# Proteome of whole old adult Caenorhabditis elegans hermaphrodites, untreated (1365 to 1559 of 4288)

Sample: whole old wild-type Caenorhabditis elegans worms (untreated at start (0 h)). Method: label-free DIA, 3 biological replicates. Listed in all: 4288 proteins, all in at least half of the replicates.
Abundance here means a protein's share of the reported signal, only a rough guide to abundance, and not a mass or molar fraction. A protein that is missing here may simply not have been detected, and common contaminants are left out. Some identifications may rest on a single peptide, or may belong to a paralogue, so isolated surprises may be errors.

| gene | accession | protein name | abundance (ppm) |
| --- | --- | --- | --- |
| tmed-10 | Q20546 | GOLD domain-containing protein | 88 |
| C12D12.1 | H2KYQ2 | IgGFc_binding domain-containing protein | 88 |
| inx-15 | O61786 | Innexin | 87 |
| tpp-2 | Q09541 | Tripeptidyl-peptidase 2 | 87 |
| dpy-11 | G5EC91 | Thioredoxin-related transmembrane protein 1 | 87 |
| acox-1.1 | O62140 | Acyl-coenzyme A oxidase acox-1.1 | 87 |
| glt-1 | Q10901 | Excitatory amino acid transporter | 87 |
| CELE_M01H9.3 | Q5TYL1 | Expressed conserved protein | 87 |
| CELE_F54E2.1 | Q9TXK1 | CUB_2 domain-containing protein | 86 |
| nrf-5 | Q93796 | Nose resistant to fluoxetine protein 5 | 86 |
| CELE_F40A3.6 | O16266 | Uncharacterized protein | 86 |
| dhs-21 | Q21929 | L-xylulose reductase | 85 |
| erh-2 | Q20057 | Enhancer of rudimentary homolog 2 | 85 |
| let-711 | Q20937 | CCR4-NOT transcription complex subunit let-711 | 85 |
| CELE_F25H2.4 | Q93568 | MPN domain-containing protein | 85 |
| npp-23 | Q17872 | WD_REPEATS_REGION domain-containing protein | 85 |
| CELE_ZC449.5 | Q23330 | Proteoglycan 4 | 85 |
| CELE_F52B5.2 | Q20643 | Protein kinase domain-containing protein | 85 |
| erl-1 | A3QMC6 | Erlin | 85 |
| ZC412.3 | Q23307 | Uncharacterized protein ZC412.3 | 85 |
| gldi-2 | H2KZX4 | EGF-like domain-containing protein | 85 |
| CELE_Y37H2C.4 | Q9U2N0 | Seven TM Receptor | 85 |
| ads-1 | O45218 | Alkyldihydroxyacetonephosphate synthase | 85 |
| pph-5 | Q9NES8 | Serine/threonine-protein phosphatase 5 | 85 |
| ain-2 | H2KY58 | ALG-1 | 84 |
| ocr-3 | Q22374 | Ion transport domain-containing protein | 84 |
| imph-1 | K8FE02 | K Homology domain-containing protein | 84 |
| nduf-5 | Q9N3D9 | NADH dehydrogenase [ubiquinone] iron-sulfur protein 5 | 84 |
| nlp-40 | Q9N4D8 | Neuropeptide-like peptides nlp-40 | 84 |
| nduf-6 | Q19724 | Probable NADH dehydrogenase [ubiquinone] iron-sulfur protein 6, mitochondrial | 84 |
| ubxn-3 | H2L056 | UBX domain-containing protein 3 | 84 |
| CELE_W04B5.3 | H2KZL1 | Galectin | 84 |
| pptr-1 | O18178 | Serine/threonine-protein phosphatase 2A regulatory subunit pptr-1 | 84 |
| gei-15 | G4SI07 | GEX Interacting protein | 84 |
| CELE_E04F6.4 | Q19056 | PLD phosphodiesterase domain-containing protein | 84 |
| deps-1 | Q9N303 | P-granule-associated protein deps-1 | 84 |
| K07C11.7 | Q21268 | UPF0046 protein K07C11.7 | 83 |
| mvb-12 | Q17687 | Multivesicular body subunit 12A | 83 |
| rab-5 | P91857 | small monomeric GTPase | 83 |
| pod-2 | H2L0M0 | Acetyl-CoA carboxylase | 83 |
| alh-7 | O02266 | Succinate-semialdehyde dehydrogenase, mitochondrial | 83 |
| tcer-1 | Q95PX7 | WW domain-containing protein | 83 |
| ZK1073.1 | O02485 | Uncharacterized protein ZK1073.1 | 83 |
| mcm-6 | P34647 | DNA replication licensing factor mcm-6 | 83 |
| timp-1 | Q21267 | NTR domain-containing protein | 83 |
| dbn-1 | Q9XUT0 | DreBriN 1/DreBriN-like (Where Drebrin is from Developmentally REgulated BRaIN protein) family homolog | 83 |
| CELE_T14G8.3 | Q22515 | Hypoxia up-regulated protein 1 | 83 |
| dpf-4 | Q19086 | Peptidase S9 prolyl oligopeptidase catalytic domain-containing protein | 82 |
| rsp-8 | Q9XTZ2 | RRM domain-containing protein | 82 |
| bcat-1 | P54688 | Branched-chain-amino-acid aminotransferase, cytosolic | 82 |
| thn-1 | Q19874 | Pathogenesis-related protein 5-like | 82 |
| uba-5 | P91430 | Ubiquitin-like modifier-activating enzyme 5 | 82 |
| spd-5 | P91349 | Spindle-defective protein 5 | 82 |
| cpt-2 | G5ECS9 | Calponin-homology (CH) domain-containing protein | 82 |
| bag-1 | O44739 | BAG family molecular chaperone regulator 1 | 82 |
| egg-1 | Q09967 | LDL receptor repeat-containing protein egg-1 | 82 |
| K12H4.7 | P34528 | Putative serine protease K12H4.7 | 82 |
| arx-4 | Q8WTM6 | Probable actin-related protein 2/3 complex subunit 2 | 82 |
| inx-13 | O44887 | Innexin | 82 |
| tmyb-1 | H2KYH5 | TOM1-like protein 2 | 81 |
| npp-7 | P91457 | RanBP2-type domain-containing protein | 81 |
| grsp-2 | C6KRI7 | Glycine-rich cell wall structural protein 1.8-like | 81 |
| gst-26 | Q9NAB4 | glutathione transferase | 81 |
| lec-10 | G5EBV4 | Galectin | 81 |
| ned-8 | Q93725 | Ubiquitin-like protein NEDD8 | 81 |
| maoc-1 | Q19058 | MaoC-like domain-containing protein | 80 |
| umps-1 | G5EDZ2 | Uridine 5'-monophosphate synthase | 80 |
| nuo-1 | Q17880 | NADH dehydrogenase [ubiquinone] flavoprotein 1, mitochondrial | 80 |
| CELE_ZK973.9 | Q9N4L9 | SS18 N-terminal domain-containing protein | 80 |
| T24H10.1 | P52652 | Putative transcription elongation factor S-II | 80 |
| C26B9.5 | Q18198 | Serine protease K12H4.7 | 80 |
| did-2 | Q9TXI3 | Charged multivesicular body protein 1b | 80 |
| Y51H4A.7 | Q9NAE2 | Probable urocanate hydratase | 80 |
| C18B2.4 | Q18075 | GRAM domain-containing protein | 79 |
| unc-32 | P30628 | V-type proton ATPase 116 kDa subunit a 1 | 79 |
| del-6 | Q8MPW0 | Amiloride-sensitive sodium channel | 79 |
| arx-1 | Q9N4I0 | Actin-related protein 3 | 79 |
| tgs-1 | A8WHU4 | Trimethylguanosine synthase | 79 |
| ttr-32 | Q95Y92 | Transthyretin-like family protein | 79 |
| C40H1.7 | Q9BIA1 |  | 79 |
| rap-1 | Q18246 | Ras-related protein Rap-1 | 79 |
| CELE_Y43C5A.2 | Q9XXE9 | Fibrinogen C-terminal domain-containing protein | 79 |
| rsu-1 | Q09497 | Ras suppressor protein 1 | 79 |
| gmps-1 | Q09580 | Probable GMP synthase [glutamine-hydrolyzing] | 78 |
| cpt-1 | Q9U2F2 | carnitine O-palmitoyltransferase | 78 |
| C29H12.2 | Q18315 | Sugar phosphate transporter domain-containing protein | 78 |
| gcn-1 | B3CJ34 | TOG domain-containing protein | 78 |
| CELE_F13H8.11 | Q95QL1 | Lipase_GDSL domain-containing protein | 78 |
| gcsh-1 | O62122 | Glycine cleavage system H protein | 78 |
| CELE_F35E12.6 | O02358 | CUB-like domain-containing protein | 78 |
| hrpf-1 | Q9BIB7 | RRM domain-containing protein | 78 |
| ndab-1 | Q9U241 | Acyl carrier protein | 78 |
| snrp-200 | Q9U2G0 | U5 small nuclear ribonucleoprotein 200 kDa helicase | 78 |
| CELE_R31.2 | Q1NZ17 | ANK_REP_REGION domain-containing protein | 78 |
| stdh-1 | Q17703 | Putative steroid dehydrogenase 1 | 78 |
| ugt-22 | Q9U3Q6 | UDP-glucuronosyltransferase | 78 |
| R144.12 | Q629J5 | Uncharacterized protein R144.12 | 77 |
| F52B11.2 | Q9XUE6 | Probable phosphomannomutase | 77 |
| snap-29 | P83351 | Soluble NSF attachment protein 29 | 77 |
| T03F6.3 | Q9XVJ2 | Glucosamine-6-phosphate deaminase | 77 |
| copz-1 | O17901 | Probable coatomer subunit zeta | 77 |
| CELE_ZK105.1 | Q965Z4 | T20D4.11-like domain-containing protein | 77 |
| CELE_F29B9.8 | Q9GYI7 | Serpentine Receptor, class T | 77 |
| CELE_Y45G5AL.1 | H2L0K4 | Late endosomal/lysosomal adaptor and MAPK and MTOR activator 1 | 77 |
| snap-1 | Q18921 | Alpha-soluble NSF attachment protein | 77 |
| npp-13 | Q9BKT9 | Nuclear pore protein | 77 |
| C02F12.5 | Q11101 | BPTI/Kunitz inhibitor domain-containing protein C02F12.5 | 77 |
| sysm-1 | Q22714 | ShKT domain-containing protein | 76 |
| prp-21 | G5ECL3 | Pre-RNA processing 21 | 76 |
| cdk-1 | P34556 | Cyclin-dependent kinase 1 | 76 |
| scav-3 | Q9XTT3 | Sensory neuron membrane protein 2 | 76 |
| mct-6 | O17328 | Major facilitator superfamily (MFS) profile domain-containing protein | 76 |
| abhd-12 | Q965S2 | Serine aminopeptidase S33 domain-containing protein | 76 |
| trr-1 | G5EEV2 | Transcription-associated protein 1 | 76 |
| CELE_T03G6.3 | Q22129 | Ectonucleotide pyrophosphatase/phosphodiesterase family member 6 | 76 |
| ndub-3 | Q18095 | NADH dehydrogenase [ubiquinone] 1 beta subcomplex subunit 3 | 76 |
| CELE_Y82E9BR.16 | Q9BKR9 | Major facilitator superfamily (MFS) profile domain-containing protein | 75 |
| sin-3 | A5JYW9 | Paired amphipathic helix protein sin-3 | 75 |
| cytb-5.1 | Q93315 | Cytochrome b5 | 75 |
| CELE_F07A11.4 | Q19132 | ubiquitinyl hydrolase 1 | 75 |
| dao-5 | Q9XVS4 | Nucleolar protein dao-5 | 75 |
| 4D656 | G5EBI0 | Endoplasmic reticulum transmembrane protein | 75 |
| lsm-4 | Q19952 | Probable U6 snRNA-associated Sm-like protein LSm4 | 75 |
| sth-1 | G5ECQ4 | Novel protein | 75 |
| F27D4.4 | Q93618 | Zinc finger CCCH domain-containing protein 15 homolog | 74 |
| xpo-1 | Q23089 | Importin N-terminal domain-containing protein | 74 |
| CELE_D1022.4 | Q18926 | Dienelactone hydrolase domain-containing protein | 74 |
| lron-10 | Q9XX25 | ELRR (Extracellular Leucine-Rich Repeat) ONly | 74 |
| psme-3 | Q95PZ7 | Proteasome activator complex subunit 3 | 74 |
| C08A9.10 | Q27GT6 | DUF19 domain-containing protein | 74 |
| tba-4 | G5EDD4 | Tubulin alpha chain | 74 |
| cyk-1 | H2KYI3 | WAPL domain-containing protein | 74 |
| rhr-1 | Q22947 | Ammonium transporter AmtB-like domain-containing protein | 74 |
| CELE_Y39G10AR.9 | G4SF15 | WD_REPEATS_REGION domain-containing protein | 74 |
| unc-116 | P34540 | Kinesin heavy chain | 74 |
| ndua-13 | O44955 | NADH dehydrogenase [ubiquinone] 1 alpha subcomplex subunit 13 | 74 |
| B0035.3 | Q17432 | Macro domain-containing protein | 73 |
| pid-3 | O76616 | Protein pid-3 | 73 |
| glod-4 | Q09253 | Glyoxalase 1 | 73 |
| lys-8 | Q09975 | LYSozyme | 73 |
| mrp-5 | G5EE72 | Multidrug resistance-associated protein 5 | 73 |
| cfim-1 | Q93716 | Cleavage and polyadenylation specificity factor subunit 5 | 73 |
| atic-1 | Q95QQ4 | Bifunctional purine biosynthesis protein ATIC | 73 |
| ucr-2.3 | Q9TZ33 | Peptidase M16 N-terminal domain-containing protein | 73 |
| CELE_W01A11.1 | Q23068 | Epoxide hydrolase | 72 |
| mrpl-18 | P34378 | Large ribosomal subunit protein uL18m | 72 |
| hpo-19 | O16521 | NADH-cytochrome b5 reductase | 72 |
| CELE_F39H12.3 | Q20199 | RIIa domain-containing protein | 72 |
| abcf-3 | Q20306 | ABC transporter domain-containing protein | 72 |
| tost-1 | Q18490 | Protein tost-1 | 72 |
| ssp-10 | Q21289 | Sperm-specific class P protein 10 | 72 |
| F54D1.6 | Q20762 | Uncharacterized protein F54D1.6 | 72 |
| tag-10 | A0A131MBC3 | DPPIV_N domain-containing protein | 72 |
| tbcb-1 | Q20728 | Tubulin-specific chaperone B | 72 |
| C14B9.8 | P34335 | Probable phosphorylase b kinase regulatory subunit alpha | 72 |
| mpc-2 | O01578 | Probable mitochondrial pyruvate carrier 2 | 71 |
| mec-5 | G5EFQ9 | MEC-5 | 71 |
| dyn-1 | P39055 | Dynamin | 71 |
| pept-2 | Q17758 | Peptide transporter family 2 | 71 |
| vps-32.1 | Q18886 | Charged multivesicular body protein 4b | 71 |
| cyp-37a1 | Q9XVA6 | CYtochrome P450 family | 71 |
| iffb-1 | G5EGT7 | Eukaryotic translation initiation factor 5B | 71 |
| czw-1 | Q19642 | Centromere/kinetochore protein zw10 homolog | 71 |
| cash-1 | G5EE12 | Striatin N-terminal domain-containing protein | 71 |
| ttr-25 | Q9XXQ6 | TransThyretin-Related family domain | 71 |
| npp-12 | P91495 | BIG2 domain-containing protein | 71 |
| cal-5 | Q18136 | EF-hand domain-containing protein | 71 |
| vsra-1 | Q9XVF1 | Piwi domain-containing protein | 71 |
| aass-1 | O44503 | Saccharopine dehydrogenase | 71 |
| CELE_Y71G12B.10 | Q95XN1 | hydroxymethylglutaryl-CoA lyase | 70 |
| CELE_T19B10.2 | Q22562 | DUF19 domain-containing protein | 70 |
| atad-3 | Q20748 | ATPase family AAA domain-containing protein 3 | 70 |
| fip-5 | Q20276 | Fungus-Induced Protein | 70 |
| pmp-5 | H2L034 | ABC transporter domain-containing protein | 70 |
| yars-1 | G5ED95 | Tyrosine--tRNA ligase | 70 |
| zwl-1 | Q95XP9 | Protein zwilch homolog | 70 |
| his-24 | P10771 | Histone 24 | 70 |
| fgt-1 | O44827 | Facilitated glucose transporter protein 1 | 70 |
| ZK669.3 | Q23570 | GILT-like protein ZK669.3 | 70 |
| plst-1 | U4PBU8 | Calponin-homology (CH) domain-containing protein | 70 |
| CELE_F49E2.2 | A6ZJ46 | SH3 domain-containing protein | 69 |
| ttr-26 | Q9XXR5 | Transthyretin-like family protein | 69 |
| wdr-48 | Q20059 | WD repeat-containing protein 48 homolog | 69 |
| ttr-50 | G5EE48 | Transthyretin-like family protein | 69 |
| CELE_F23H11.5 | O01917 | Deltamethrin resistance protein prag01 domain-containing protein | 69 |
| pas-2 | Q27488 | Proteasome subunit alpha type-2 | 69 |
| ept-1 | O44732 | EthanolaminePhosphoTransferase 1 homolog | 69 |
| cchl-1 | P53703 | Probable holocytochrome-c-type synthase | 69 |
| dhs-13 | O16619 | DeHydrogenases, Short chain | 68 |
| dyci-1 | O45087 | WD_REPEATS_REGION domain-containing protein | 68 |
| endu-2 | Q9GYM9 | EndoU domain-containing protein | 68 |
| B0379.1 | Q9XU45 | Uncharacterized protein | 68 |
| pfd-6 | P52554 | Probable prefoldin subunit 6 | 68 |
| ucr-2.2 | Q22370 | Peptidase M16 N-terminal domain-containing protein | 68 |
| ttr-34 | A3FPK9 | TransThyretin-Related family domain | 68 |